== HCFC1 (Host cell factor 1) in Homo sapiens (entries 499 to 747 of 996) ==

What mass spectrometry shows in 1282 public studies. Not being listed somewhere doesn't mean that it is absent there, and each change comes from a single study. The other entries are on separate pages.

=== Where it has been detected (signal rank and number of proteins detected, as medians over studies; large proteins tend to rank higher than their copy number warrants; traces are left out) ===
* stem cell-derived islets — rank 1300 of 4700 (1 study)
* HT-1080 cells — rank 1400 of 5000 (5 studies, 650 to 3000)
* differentiated neural progenitor cells — rank 1500 of 5900 (1 study)
* macrophages — rank 1200 of 3600 (2 studies, 1100 to 1200)
* esophagus — rank 1500 of 5800 (3 studies, 1200 to 1600)
* KURAMOCHI cells — rank 1400 of 5100 (1 study)
* BT-20 cells — rank 1500 of 6000 (2 studies, 490 to 2500)
* dermal lymphatic endothelial cells — rank 1300 of 4600 (1 study)
* skull bone marrow — rank 1300 of 4300 (1 study)
* Huh-7 Lunet cells — rank 1000 of 2700 (1 study)
* breast tumor — rank 1300 of 4400 (6 studies, 870 to 1700)
* HPNE cells — rank 1400 of 4900 (1 study)
* HepG2 cells — rank 1500 of 5800 (21 studies, middle half 950 to 2000)
* pelvis — rank 1400 of 5400 (1 study)
* HFFF-TERT fibroblasts (Homo sapiens with human cytomegalovirus) — rank 1500 of 5800 (1 study)
* liver metastasis — rank 1600 of 7000 (1 study)
* THP-1 macrophages — rank 1400 of 4800 (8 studies, middle half 770 to 1500)
* coronary artery endothelial cells — rank 1400 of 4700 (3 studies, 1000 to 2000)
* HK-2 cells — rank 1300 of 4600 (2 studies, 570 to 2100)
* iPSC-derived astrocytes — rank 1600 of 6800 (4 studies, 1000 to 2100)
* AGS cells — rank 1400 of 5300 (3 studies, 1400 to 1500)
* bone marrow mesenchymal stem cells — rank 1500 of 5500 (2 studies, 610 to 2400)
* brain — rank 1500 of 5700 (2 studies, 1400 to 1700)
* monocytes — rank 1100 of 2900 (4 studies, 820 to 1200)
* 786-O cells — rank 800 of 1600 (1 study)
* blood outgrowth endothelial cells — rank 1800 of 8300 (1 study)
* hCMEC/D3 cells — rank 1500 of 5500 (2 studies, 1400 to 1600)
* HBEC3-KT cells — rank 1400 of 4600 (1 study)
* glioblastoma cells — rank 1600 of 6400 (5 studies, 600 to 3000)
* H1792 cells — rank 1100 of 2900 (1 study)
* pelvis bone marrow — rank 1500 of 5500 (1 study)
* trophectoderm stem cells — rank 1100 of 3000 (1 study)
* NUGC cells — rank 960 of 2200 (1 study)
* Capan-2 cells — rank 1200 of 3700 (2 studies, 1100 to 1400)
* UPMM2 cells — rank 1100 of 3000 (1 study)
* HepAD38 cells — rank 1300 of 4400 (1 study)
* colon mucosa — rank 1200 of 3700 (4 studies, 1100 to 1500)
* breast — rank 1000 of 2600 (5 studies, 630 to 2400)
* synovial fibroblasts — rank 1300 of 4100 (2 studies, 880 to 1700)
* Caki-2 cells — rank 1200 of 3300 (1 study)
* RPE1 cells — rank 1300 of 3800 (4 studies, 1200 to 2100)
* iPSC-derived macrophages — rank 1500 of 5300 (3 studies, 1100 to 3500)
* vertebra bone marrow — rank 1500 of 5400 (1 study)
* epithelial cells — rank 1100 of 2900 (1 study)
* head and neck squamous cell carcinoma tumor — rank 2000 of 9200 (1 study)
* T47D cells — rank 1300 of 4300 (8 studies, middle half 730 to 1700)
* LS174T cells — rank 1400 of 4700 (2 studies, 880 to 2000)
* monocytes (Homo sapiens with Zika virus) — rank 1100 of 2800 (1 study)
* thoracic aorta — rank 1700 of 6800 (1 study)
* C-33 A cells — rank 780 of 1400 (1 study)
* HFE cells — rank 870 of 1700 (1 study)
* melanoma tumor — rank 1100 of 2700 (1 study)
* CuFi-5 cells — rank 1300 of 3700 (1 study)
* colorectal tumor — rank 1400 of 4000 (5 studies, 1300 to 1800)
* MKN cells — rank 1000 of 2200 (1 study)
* bronchial epithelial cells — rank 1300 of 3700 (3 studies, 1200 to 2500)
* HPAF-II cells — rank 1300 of 3800 (2 studies, 1200 to 1500)
* hippocampal graft (Homo sapiens with Mus musculus) — rank 1900 of 7600 (1 study)
* foreskin fibroblasts — rank 1200 of 3000 (3 studies, 890 to 1200)
* patient-derived tumoroids — rank 1800 of 6600 (1 study)
* stem cell-derived cardiomyocyte aggregates — rank 1400 of 4000 (1 study)
* Caki-1 cells — rank 1200 of 2800 (2 studies, 1100 to 1300)
* HFF-1 cells — rank 1600 of 5400 (3 studies, 940 to 2300)
* BT40 cells — rank 1500 of 4600 (1 study)
* cholangiocytes — rank 1900 of 7500 (1 study)
* mature monocyte-derived dendritic cells (Homo sapiens with human herpesvirus 2) — rank 1400 of 3800 (1 study)
* THP-1 cells (Homo sapiens with Mycobacterium marinum) — rank 1200 of 3100 (1 study)
* trophoblast stem cells — rank 1600 of 5200 (2 studies, 1500 to 1700)
* colon organoids — rank 1300 of 3300 (3 studies, 700 to 1400)
* oral squamous cell carcinoma — rank 1500 of 4600 (1 study)
* NCI-H292 cells — rank 1000 of 2000 (1 study)
* epidermis — rank 1100 of 2400 (2 studies)
* colorectal adenoma — rank 1600 of 5200 (2 studies, 1400 to 1900)
* ACHN cells — rank 1300 of 3400 (1 study)
* OE33 cells — rank 1500 of 4600 (2 studies, 1100 to 2000)
* differentiated SH-SY5Y cells — rank 830 of 1300 (1 study)
* RERF-LC-KJ cells — rank 1300 of 3300 (1 study)
* SU-DIPGXIII cells — rank 1200 of 2600 (1 study)
* ovary — rank 1400 of 3600 (2 studies, 1300 to 1400)
* gastric tumor tissue immune cells — rank 930 of 1600 (1 study)
* organotypic epidermis — rank 1900 of 6700 (1 study)
* H4 neuroglioma cells — rank 1400 of 3500 (1 study)
* prefrontal cortex — rank 2100 of 8500 (1 study)
* heart left ventricle — rank 1900 of 6800 (2 studies, 1900 to 2000)
* tumor pericytes — rank 1700 of 5600 (1 study)
* white matter — rank 1900 of 6900 (1 study)
* teratoma — rank 1400 of 3400 (1 study)
* intrahepatic cholangiocarcinoma cell lines — rank 1200 of 2700 (1 study)
* metastatic pancreatic ductal adenocarcinoma tumor — rank 1900 of 7000 (1 study)
* thyroid gland — rank 1500 of 4100 (2 studies, 1300 to 1700)
* hepatic stellate cells — rank 1900 of 6400 (1 study)
* mature monocyte-derived dendritic cells — rank 1500 of 3800 (1 study)
* skin — rank 1500 of 4200 (6 studies, 1100 to 2000)
* SUIT-2.028 cells — rank 990 of 1700 (1 study)
* epidermis of skin equivalent — rank 1500 of 3700 (1 study)
* PANC-1 and stellate cell co-culture — rank 1100 of 2200 (1 study)
* granulosa cells — rank 1600 of 4600 (3 studies, 1400 to 1900)
* placental villi (Homo sapiens with Zika virus) — rank 1400 of 3200 (1 study)
* lung — rank 1400 of 3400 (7 studies, 1000 to 1900)
* induced hepatocytes — rank 1800 of 5900 (1 study)
* neuroepithelial stem cells — rank 1400 of 3200 (1 study)
* mature monocyte-derived dendritic cells (Homo sapiens with human herpesvirus 1) — rank 1500 of 3800 (1 study)
* H1944 cells — rank 1300 of 2700 (1 study)
* ascending colon — rank 1200 of 2300 (1 study)
* honeycomb cyst airway — rank 1400 of 3500 (1 study)
* skin-derived mast cells — rank 1600 of 4100 (1 study)
* coronary artery smooth muscle cells — rank 1500 of 4000 (1 study)
* CHLA-266 cells — rank 1300 of 2700 (1 study)
* paraganglioma — rank 1400 of 3500 (1 study)
* colon submucosa/wall — rank 1300 of 3000 (1 study)
* dermal fibroblasts — rank 1800 of 5700 (9 studies, middle half 1700 to 2300)
* mammary xenograft tumor (Homo sapiens with Mus musculus) — rank 2200 of 8100 (1 study)
* skin fibroblasts — rank 1500 of 3900 (8 studies, middle half 1300 to 1800)
* OMM2.5 cells — rank 1400 of 3400 (1 study)
* monocyte-derived mature dendritic cells — rank 1500 of 3900 (1 study)
* MEG-01 cells — rank 2100 of 7300 (2 studies, 1900 to 2300)
* colon cancer cells — rank 1900 of 6100 (1 study)
* HPDE cells — rank 1300 of 2500 (1 study)
* SQ20B cells — rank 1400 of 3200 (1 study)
* monocyte-derived mature dendritic cells (Homo sapiens with Human alphaherpesvirus 2) — rank 1600 of 3900 (1 study)
* SUIT-2 cells — rank 1300 of 2500 (1 study)
* ECRF24 cells — rank 1400 of 3300 (1 study)
* monocyte-derived macrophages — rank 1800 of 5000 (8 studies, middle half 1600 to 2300)
* SiHa cells (Homo sapiens with Human papillomavirus type 16) — rank 1600 of 3900 (1 study)
* PL45 cells — rank 1300 of 2500 (1 study)
* myotubes — rank 1500 of 3500 (2 studies, 890 to 2100)
* monocyte-derived mature dendritic cells (Homo sapiens with Human alphaherpesvirus 1) — rank 1600 of 3900 (1 study)
* BPH1 cells — rank 1000 of 1600 (1 study)
* HCA2 fibroblasts — rank 1100 of 2000 (1 study)
* cerebellum — rank 1600 of 3700 (4 studies, 900 to 1800)
* jejunal enteroids — rank 2100 of 6700 (1 study)
* intermediate monocytes — rank 1700 of 4100 (1 study)
* BT12 cells — rank 1300 of 2400 (1 study)
* exocrine pancreas — rank 2000 of 5800 (2 studies)
* SCC61 cells — rank 1500 of 3300 (1 study)
* nasal epithelium ALI culture (Homo sapiens with Severe acute respiratory syndrome coronavirus 2) — rank 1700 of 4300 (1 study)
* nasal epithelium ALI culture — rank 1700 of 4300 (1 study)
* lung adenocarcinoma cells — rank 2200 of 7100 (2 studies, 2000 to 2400)
* dentate gyrus — rank 1900 of 4900 (1 study)
* ACH-3P cells — rank 1400 of 2600 (1 study)
* bone marrow mesenchymal stromal cells — rank 1900 of 4800 (2 studies, 1800 to 1900)
* right atrium — rank 1900 of 5200 (2 studies, 1900 to 2000)
* KGN cells — rank 1700 of 4100 (3 studies, 1700 to 2000)
* 143B cells — rank 1800 of 4500 (1 study)
* lung microvascular endothelial cells — rank 1800 of 4600 (1 study)
* placental villi — rank 1500 of 3200 (1 study)
* pancreatic tumor epithelium — rank 1500 of 3200 (1 study)
* myoblasts — rank 1400 of 2700 (2 studies, 1000 to 1800)
* high-grade glioma — rank 1900 of 4600 (1 study)
* limbal epithelial stem cells — rank 1800 of 4100 (1 study)
* urinary bladder — rank 1900 of 4600 (1 study)
* RCC4 cells — rank 2200 of 6300 (1 study)
* meibomian gland carcinoma cells — rank 1700 of 3800 (1 study)
* thyroid — rank 1200 of 1900 (1 study)
* vertebra — rank 2100 of 5700 (1 study)
* JSQ-3 cells — rank 1600 of 3300 (1 study)
* endometrium — rank 1800 of 4000 (1 study)
* pancreas — rank 1400 of 2600 (5 studies, 210 to 1600)
* jejunal mucosa — rank 2300 of 6400 (1 study)
* hTERT-BJ-5ta fibroblasts — rank 1400 of 2300 (1 study)
* intestinal epithelial cell monolayers — rank 2100 of 5500 (1 study)
* adrenal gland — rank 2400 of 6900 (2 studies)
* microglia — rank 2500 of 7200 (1 study)
* primary hepatocytes — rank 2100 of 5400 (2 studies, 2000 to 2200)
* monocyte-derived dendritic cells — rank 1300 of 2100 (1 study)
* sputum — rank 1500 of 2600 (1 study)
* SK-N-BE(2)-C cells — rank 2000 of 4700 (1 study)
* kidney — rank 1900 of 4200 (4 studies, 1100 to 2800)
* CD4+ CAR-T cells — rank 2100 of 5100 (1 study)
* left atrium — rank 2100 of 5300 (1 study)
* BJ fibroblasts — rank 1500 of 2500 (1 study)
* skull — rank 1900 of 4200 (2 studies, 1500 to 2300)
* differentiated neurons — rank 1700 of 3200 (1 study)
* PEO1 cells — rank 2400 of 6300 (1 study)
* C3A cells — rank 1800 of 3400 (1 study)
* anterior lens capsule — rank 2200 of 5500 (1 study)
* exocrine pancreas parenchyma — rank 2300 of 5900 (1 study)
* prostate — rank 1500 of 2500 (3 studies, 1300 to 2500)
* glioblastoma tumor — rank 1700 of 3100 (1 study)
* iPSC-derived midbrain dopaminergic neurons — rank 2500 of 6800 (2 studies, 2100 to 2900)
* hepatocytes — rank 2200 of 5100 (3 studies, 1700 to 2400)
* OV81.2 cells — rank 2600 of 7200 (1 study)
* myoblasts (Homo sapiens with Zika virus) — rank 1800 of 3300 (1 study)
* podocytes — rank 1600 of 2700 (2 studies, 1600 to 1700)
* intestine — rank 1500 of 2200 (1 study)
* olfactory mucosa — rank 1800 of 3300 (1 study)
* LN-18 cells — rank 1500 of 2300 (1 study)
* WI-38 cells — rank 1600 of 2500 (1 study)
* CFPAC-1 cells — rank 1500 of 2300 (1 study)
* keratinocytes — rank 2100 of 4100 (6 studies, 830 to 2400)
* meninges — rank 1700 of 2800 (2 studies, 1300 to 2100)
* small airway — rank 1700 of 2600 (1 study)
* aortic valve — rank 2000 of 3800 (1 study)
* liver — rank 2300 of 4900 (13 studies, middle half 1800 to 2400)
* UMRC-2 cells — rank 1600 of 2400 (1 study)
* subcutaneous adipose tissue — rank 2300 of 4800 (2 studies, 2200 to 2400)
* transplanted colon organoids — rank 2200 of 4700 (1 study)
* intestinal organoid monolayers (Homo sapiens with microbial community) — rank 2600 of 6300 (1 study)
* jejunal enterocytes — rank 2600 of 6200 (1 study)
* low-grade serous ovarian cancer cells — rank 1900 of 3400 (1 study)
* pancreatic stroma — rank 2500 of 5300 (1 study)
* Hs 766T cells — rank 1800 of 2700 (1 study)
* glioblastoma primary cells — rank 1900 of 3200 (1 study)
* frontal cortex — rank 2600 of 5500 (2 studies, 2300 to 2800)
* hippocampus — rank 2200 of 4100 (2 studies, 2000 to 2500)
* rectal cancer — rank 2200 of 4000 (1 study)
* ileum — rank 2100 of 3500 (1 study)
* iPSC-derived cardioids — rank 2400 of 4600 (1 study)
* colon goblet cells — rank 3000 of 6800 (1 study)
* HFF-1 cells (Homo sapiens with Monkeypox virus) — rank 2000 of 3000 (1 study)
* skeletal muscle myotubes — rank 2100 of 3300 (1 study)
* HGEK-16 gingival keratinocytes (Homo sapiens with Aggregatibacter actinomycetemcomitans) — rank 2100 of 3300 (1 study)
* bone marrow mesenchymal progenitor cells — rank 2200 of 3500 (1 study)
* heart — rank 2500 of 4300 (2 studies, 2400 to 2600)
* skeletal muscle — rank 2500 of 4400 (4 studies, 1900 to 3500)
* olfactory bulb — rank 2200 of 3300 (1 study)
* cerebral cortex — rank 2800 of 5500 (4 studies, 630 to 3600)
* HGEK-16 gingival keratinocytes (Homo sapiens with Aggregatibacter aphrophilus with Aggregatibacter actinomycetemcomitans) — rank 2200 of 3300 (1 study)
* HGEK-16 gingival keratinocytes (Homo sapiens with Aggregatibacter aphrophilus) — rank 2200 of 3300 (1 study)
* OV231 cells — rank 3300 of 7200 (1 study)
* blastocyst — rank 2900 of 5800 (1 study)
* Purkinje cells — rank 2200 of 3400 (1 study)
* QH cells — rank 2300 of 3500 (1 study)
* adipose-derived stem cells — rank 2100 of 3100 (1 study)
* HCC1937 cells — rank 2500 of 4100 (1 study)
* interventricular septum — rank 2900 of 5400 (1 study)
* SK-HEP-1 cells — rank 2400 of 3600 (1 study)
* bile duct — rank 2700 of 4600 (1 study)
* IMR-90 cells — rank 3400 of 7500 (1 study)
* bone marrow stromal stem cells — rank 2400 of 3700 (1 study)
* left ventricle — rank 3300 of 6200 (3 studies, 2200 to 3400)
* MDA-MB-415 cells — rank 2800 of 4000 (1 study)
* carotid atherosclerotic plaque — rank 3000 of 4400 (1 study)
* liver spheroids — rank 3500 of 5900 (1 study)
* skin organoid epidermis — rank 3900 of 7100 (1 study)
* myocardium — rank 3600 of 6000 (1 study)
* perirhinal cortex — rank 3300 of 4900 (1 study)
* proximal tubular epithelial cells — rank 4000 of 6400 (1 study)

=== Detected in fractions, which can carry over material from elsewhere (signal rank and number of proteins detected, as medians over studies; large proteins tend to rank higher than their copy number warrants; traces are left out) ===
* Huh7 cells, nucleus — rank 140 of 4200 (1 study)
* KBM-7 cells, chromatin — rank 130 of 3200 (1 study)
* HAP1 cells, nucleus — rank 120 of 2400 (1 study)
* fibroblasts, nucleus (Homo sapiens with Murine respirovirus) — rank 210 of 6600 (1 study)
* fibroblasts, nucleus — rank 220 of 6600 (1 study)
* HEK293 cells, chromatin — rank 230 of 4500 (1 study)
* K562 cells, NP-40-soluble fraction — rank 260 of 5400 (1 study)
* REH cells, nucleus — rank 130 of 1400 (1 study)
* Jurkat cells, nucleus — rank 170 of 1900 (1 study)
* HL-60 cells, nucleus — rank 160 of 1300 (1 study)
* HEK293F cells, nucleus — rank 340 of 5100 (1 study)